**Whole-cell proteome of parental human HEK293 Flp-In cells (1 to 210 of 8436)**

Unfractionated whole-cell extracts were prepared from parental HEK293 Flp-In cells that carry no TurboID construct. These cells were the parental background for a study on choosing controls for TurboID proximity labelling. TurboID is an engineered biotin ligase that tags nearby proteins, but none was expressed here. The extracts serve as a reference for ordinary protein abundance in this cell line.

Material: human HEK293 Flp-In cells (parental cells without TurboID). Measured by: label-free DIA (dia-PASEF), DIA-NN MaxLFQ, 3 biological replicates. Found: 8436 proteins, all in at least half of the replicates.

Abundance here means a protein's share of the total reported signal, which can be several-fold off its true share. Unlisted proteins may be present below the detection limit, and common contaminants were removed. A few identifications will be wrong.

Gene	Accession	Protein	Amount (%)
GAPDH	P04406	Glyceraldehyde-3-phosphate dehydrogenase	0.44
PPIA	P62937	Peptidyl-prolyl cis-trans isomerase A	0.41
CKB	P12277	Creatine kinase B-type	0.37
ENO1	P06733	Alpha-enolase	0.37
PFN1	P07737	Profilin-1	0.36
PKM	P14618	Pyruvate kinase PKM	0.34
PRDX1	Q06830	Peroxiredoxin-1	0.34
TUBB	P07437	Tubulin beta chain	0.33
RPLP1	P05386	Large ribosomal subunit protein P1	0.32
LDHB	P07195	L-lactate dehydrogenase B chain	0.32
HNRNPA2B1	P22626	Heterogeneous nuclear ribonucleoproteins A2/B1	0.32
PTMA	P06454	Prothymosin alpha	0.31
HSP90AA1	P07900	Heat shock protein HSP 90-alpha	0.31
NPM1	P06748	Nucleophosmin	0.3
RAN	P62826	GTP-binding nuclear protein Ran	0.3
MIF	P14174	Macrophage migration inhibitory factor	0.29
GPI	P06744	Glucose-6-phosphate isomerase	0.28
TXN	P10599	Thioredoxin	0.28
PGAM1	P18669	Phosphoglycerate mutase 1	0.27
EEF1G	P26641	Elongation factor 1-gamma	0.27
LDHA	P00338	L-lactate dehydrogenase A chain	0.25
RPS3	P23396	Small ribosomal subunit protein uS3	0.25
RPS16	P62249	Small ribosomal subunit protein uS9	0.25
ATP5F1B	P06576	ATP synthase F(1) complex subunit beta, mitochondrial	0.25
HNRNPA1	P09651	Heterogeneous nuclear ribonucleoprotein A1	0.25
VIM	P08670	Vimentin	0.24
HSPA8	P11142	Heat shock cognate 71 kDa protein	0.24
YWHAE	P62258	14-3-3 protein epsilon	0.24
EEF2	P13639	Elongation factor 2	0.23
H4C1	P62805	Histone H4	0.23
PRDX6	P30041	Peroxiredoxin-6	0.23
EEF1A1	P68104	Elongation factor 1-alpha 1	0.23
CCT8	P50990	T-complex protein 1 subunit theta	0.22
RPS19	P39019	Small ribosomal subunit protein eS19	0.22
DDT	P30046	D-dopachrome decarboxylase	0.22
ALDOA	P04075	Fructose-bisphosphate aldolase A	0.22
PARP1	P09874	Poly [ADP-ribose] polymerase 1	0.22
HNRNPK	P61978	Heterogeneous nuclear ribonucleoprotein K	0.22
RPLP2	P05387	Large ribosomal subunit protein P2	0.22
HSP90AB1	P08238	Heat shock protein HSP 90-beta	0.22
TUBB4B	P68371	Tubulin beta-4B chain	0.21
RPS18	P62269	Small ribosomal subunit protein uS13	0.21
NCL	P19338	Nucleolin	0.2
HNRNPC	P07910	Heterogeneous nuclear ribonucleoproteins C1/C2	0.2
HSPD1	P10809	60 kDa heat shock protein, mitochondrial	0.2
UCHL1	P09936	Ubiquitin carboxyl-terminal hydrolase isozyme L1	0.19
HNRNPU	Q00839	Heterogeneous nuclear ribonucleoprotein U	0.19
HNRNPM	P52272	Heterogeneous nuclear ribonucleoprotein M	0.19
RPS25	P62851	Small ribosomal subunit protein eS25	0.19
PRDX3	P30048	Thioredoxin-dependent peroxide reductase, mitochondrial	0.19
RPL11	P62913	Large ribosomal subunit protein uL5	0.19
RPS8	P62241	Small ribosomal subunit protein eS8	0.19
AHCY	P23526	Adenosylhomocysteinase	0.18
RPL7	P18124	Large ribosomal subunit protein uL30	0.18
HSPE1	P61604	10 kDa heat shock protein, mitochondrial	0.18
SLC25A3	Q00325	Solute carrier family 25 member 3	0.18
PGK1	P00558	Phosphoglycerate kinase 1	0.17
PA2G4	Q9UQ80	Proliferation-associated protein 2G4	0.17
H2BC26	Q8N257	Histone H2B type 3-B	0.17
CFL1	P23528	Cofilin-1	0.17
SOD1	P00441	Superoxide dismutase [Cu-Zn]	0.17
RPL13	P26373	Large ribosomal subunit protein eL13	0.17
MDH2	P40926	Malate dehydrogenase, mitochondrial	0.17
SNRPE	P62304	Small nuclear ribonucleoprotein E	0.17
APRT	P07741	Adenine phosphoribosyltransferase	0.17
EIF4A1	P60842	Eukaryotic initiation factor 4A-I	0.17
TRIM28	Q13263	Transcription intermediary factor 1-beta	0.16
PCNA	P12004	Proliferating cell nuclear antigen	0.16
YWHAZ	P63104	14-3-3 protein zeta/delta	0.16
RPL23A	P62750	Large ribosomal subunit protein uL23	0.16
RPL4	P36578	Large ribosomal subunit protein uL4	0.16
RPL31	P62899	Large ribosomal subunit protein eL31	0.16
ATP5F1A	P25705	ATP synthase F(1) complex subunit alpha, mitochondrial	0.16
LDHAL6B	Q9BYZ2	L-lactate dehydrogenase A-like 6B	0.16
GLO1	Q04760	Lactoylglutathione lyase	0.15
DHX9	Q08211	ATP-dependent RNA helicase A	0.15
SFN	P31947	14-3-3 protein sigma	0.15
RPL18	Q07020	Large ribosomal subunit protein eL18	0.15
RPL30	P62888	Large ribosomal subunit protein eL30	0.15
RPS28	P62857	Small ribosomal subunit protein eS28	0.15
RPS10	P46783	Small ribosomal subunit protein eS10	0.15
PCBP2	Q15366	Poly(rC)-binding protein 2	0.15
FASN	P49327	Fatty acid synthase	0.15
RPL19	P84098	Large ribosomal subunit protein eL19	0.15
CCT6A	P40227	T-complex protein 1 subunit zeta	0.15
TMSB10	P63313	Thymosin beta-10	0.15
RPS3A	P61247	Small ribosomal subunit protein eS1	0.15
RACK1	P63244	Small ribosomal subunit protein RACK1	0.15
HNRNPDL	O14979	Heterogeneous nuclear ribonucleoprotein D-like	0.15
RPL15	P61313	Large ribosomal subunit protein eL15	0.15
NAP1L1	P55209	Nucleosome assembly protein 1-like 1	0.15
RPL12	P30050	Large ribosomal subunit protein uL11	0.14
RPSA	P08865	Small ribosomal subunit protein uS2	0.14
RANBP1	P43487	Ran-specific GTPase-activating protein	0.14
CCT3	P49368	T-complex protein 1 subunit gamma	0.14
HSPA9	P38646	Stress-70 protein, mitochondrial	0.14
RPS2	P15880	Small ribosomal subunit protein uS5	0.14
GDI2	P50395	Rab GDP dissociation inhibitor beta	0.14
HNRNPAB	Q99729	Heterogeneous nuclear ribonucleoprotein A/B	0.14
CCT4	P50991	T-complex protein 1 subunit delta	0.14
TRAP1	Q12931	Heat shock protein 75 kDa, mitochondrial	0.14
RPL27	P61353	Large ribosomal subunit protein eL27	0.14
EEF1B2	P24534	Elongation factor 1-beta	0.14
RPS15A	P62244	Small ribosomal subunit protein uS8	0.14
STMN1	P16949	Stathmin	0.14
RPS6	P62753	Small ribosomal subunit protein eS6	0.14
SFPQ	P23246	Splicing factor, proline- and glutamine-rich	0.14
NONO	Q15233	Non-POU domain-containing octamer-binding protein	0.14
HSP90B1	P14625	Endoplasmin	0.14
PDIA3	P30101	Protein disulfide-isomerase A3	0.14
RPS4X	P62701	Small ribosomal subunit protein eS4, X isoform	0.14
ALDH18A1	P54886	Delta-1-pyrroline-5-carboxylate synthase	0.14
NACA	E9PAV3	Nascent polypeptide-associated complex subunit alpha, muscle-specific form	0.13
RPS9	P46781	Small ribosomal subunit protein uS4	0.13
KPNB1	Q14974	Importin subunit beta-1	0.13
VDAC2	P45880	Non-selective voltage-gated ion channel VDAC2	0.13
RPS14	P62263	Small ribosomal subunit protein uS11	0.13
RPS15	P62841	Small ribosomal subunit protein uS19	0.13
RPL23	P62829	Large ribosomal subunit protein uL14	0.13
NME1	P15531	Nucleoside diphosphate kinase A	0.13
CANX	P27824	Calnexin	0.13
RPL27A	P46776	Large ribosomal subunit protein uL15	0.13
HSPA5	P11021	Endoplasmic reticulum chaperone BiP	0.13
ANP32B	Q92688	Acidic leucine-rich nuclear phosphoprotein 32 family member B	0.13
PRDX2	P32119	Peroxiredoxin-2	0.13
ARHGDIA	P52565	Rho GDP-dissociation inhibitor 1	0.13
RPS7	P62081	Small ribosomal subunit protein eS7	0.13
HNRNPL	P14866	Heterogeneous nuclear ribonucleoprotein L	0.13
ILF3	Q12906	Interleukin enhancer-binding factor 3	0.13
NME2	P22392	Nucleoside diphosphate kinase B	0.13
RPS20	P60866	Small ribosomal subunit protein uS10	0.13
RPL35	P42766	Large ribosomal subunit protein uL29	0.12
TUFM	P49411	Elongation factor Tu, mitochondrial	0.12
YWHAB	P31946	14-3-3 protein beta/alpha	0.12
CCT2	P78371	T-complex protein 1 subunit beta	0.12
PCBP1	Q15365	Poly(rC)-binding protein 1	0.12
RPL6	Q02878	Large ribosomal subunit protein eL6	0.12
YBX1	P67809	Y-box-binding protein 1	0.12
RPL3	P39023	Large ribosomal subunit protein uL3	0.12
SRSF3	P84103	Serine/arginine-rich splicing factor 3	0.12
PTGES3	Q15185	Prostaglandin E synthase 3	0.12
TPI1	P60174	Triosephosphate isomerase	0.12
SRSF2	Q01130	Serine/arginine-rich splicing factor 2	0.12
PHGDH	O43175	D-3-phosphoglycerate dehydrogenase	0.12
PDCD5	O14737	Programmed cell death protein 5	0.11
CLTC	Q00610	Clathrin heavy chain 1	0.11
CALR	P27797	Calreticulin	0.11
FKBP1A	P62942	Peptidyl-prolyl cis-trans isomerase FKBP1A	0.11
RPL36	Q9Y3U8	Large ribosomal subunit protein eL36	0.11
XRCC5	P13010	X-ray repair cross-complementing protein 5	0.11
PRMT1	Q99873	Protein arginine N-methyltransferase 1	0.11
ACTN4	O43707	Alpha-actinin-4	0.11
SNRPD3	P62318	Small nuclear ribonucleoprotein Sm D3	0.11
CS	O75390	Citrate synthase, mitochondrial	0.11
KHSRP	Q92945	Far upstream element-binding protein 2	0.11
CCT5	P48643	T-complex protein 1 subunit epsilon	0.11
RPS11	P62280	Small ribosomal subunit protein uS17	0.11
PARK7	Q99497	Parkinson disease protein 7	0.11
SRSF1	Q07955	Serine/arginine-rich splicing factor 1	0.11
STIP1	P31948	Stress-induced-phosphoprotein 1	0.11
TKT	P29401	Transketolase	0.11
PHB1	P35232	Prohibitin 1	0.11
FKBP4	Q02790	Peptidyl-prolyl cis-trans isomerase FKBP4	0.11
SUB1	P53999	Activated RNA polymerase II transcriptional coactivator p15	0.11
RPS12	P25398	Small ribosomal subunit protein eS12	0.11
RPS5	P46782	Small ribosomal subunit protein uS7	0.1
OAT	P04181	Ornithine aminotransferase, mitochondrial	0.1
FAU	P62861	Ubiquitin-like FUBI-ribosomal protein eS30 fusion protein	0.1
HNRNPA3	P51991	Heterogeneous nuclear ribonucleoprotein A3	0.1
CLIC1	O00299	Chloride intracellular channel protein 1	0.1
HNRNPD	Q14103	Heterogeneous nuclear ribonucleoprotein D0	0.1
YWHAQ	P27348	14-3-3 protein theta	0.1
MTHFD1L	Q6UB35	Monofunctional C1-tetrahydrofolate synthase, mitochondrial	0.1
OTULIN	Q96BN8	Ubiquitin thioesterase otulin	0.1
RPS24	P62847	Small ribosomal subunit protein eS24	0.1
DDX17	Q92841	Probable ATP-dependent RNA helicase DDX17	0.1
TUBB4A	P04350	Tubulin beta-4A chain	0.1
CSTB	P04080	Cystatin-B	0.1
PPA1	Q15181	Inorganic pyrophosphatase	0.1
TAGLN2	P37802	Transgelin-2	0.1
ILF2	Q12905	Interleukin enhancer-binding factor 2	0.1
RPL17	P18621	Large ribosomal subunit protein uL22	0.1
CCT7	Q99832	T-complex protein 1 subunit eta	0.1
ANXA5	P08758	Annexin A5	0.099
TCP1	P17987	T-complex protein 1 subunit alpha	0.099
PHB2	Q99623	Prohibitin-2	0.098
PPIB	P23284	Peptidyl-prolyl cis-trans isomerase B	0.098
UBE2N	P61088	Ubiquitin-conjugating enzyme E2 N	0.098
GART	P22102	Trifunctional purine biosynthetic protein adenosine-3	0.097
XRCC6	P12956	X-ray repair cross-complementing protein 6	0.097
DDX21	Q9NR30	Nucleolar RNA helicase 2	0.097
MDH1	P40925	Malate dehydrogenase, cytoplasmic	0.097
UBA1	P22314	Ubiquitin-like modifier-activating enzyme 1	0.097
RPL7A	P62424	Large ribosomal subunit protein eL8	0.097
SNRNP70	P08621	U1 small nuclear ribonucleoprotein 70 kDa	0.095
HNRNPH1	P31943	Heterogeneous nuclear ribonucleoprotein H	0.095
PGD	P52209	6-phosphogluconate dehydrogenase, decarboxylating	0.095
MATR3	P43243	Matrin-3	0.094
PGRMC1	O00264	Membrane-associated progesterone receptor component 1	0.094
VCP	P55072	Transitional endoplasmic reticulum ATPase	0.094
P4HB	P07237	Protein disulfide-isomerase	0.094
LMNB1	P20700	Lamin-B1	0.094
RPL38	P63173	Large ribosomal subunit protein eL38	0.093
DLD	P09622	Dihydrolipoyl dehydrogenase, mitochondrial	0.093
POLR1C	O15160	DNA-directed RNA polymerases I and III subunit RPAC1	0.093
VDAC1	P21796	Non-selective voltage-gated ion channel VDAC1	0.093
EEF1D	P29692	Elongation factor 1-delta	0.092
PDIA6	Q15084	Protein disulfide-isomerase A6	0.092
ERH	P84090	Enhancer of rudimentary homolog	0.092
RPL22	P35268	Large ribosomal subunit protein eL22	0.091

The most abundant proteins are glycolytic enzymes (GAPDH, ENO1, PKM, LDHB), ribosomal proteins, heat shock proteins and hnRNPs, as expected for a growing cultured human cell line. Creatine kinase B and UCHL1 rank high, in line with the neuronal-like expression features often reported for HEK293 cells. The percentages are each protein's share of the total protein signal, not absolute amounts.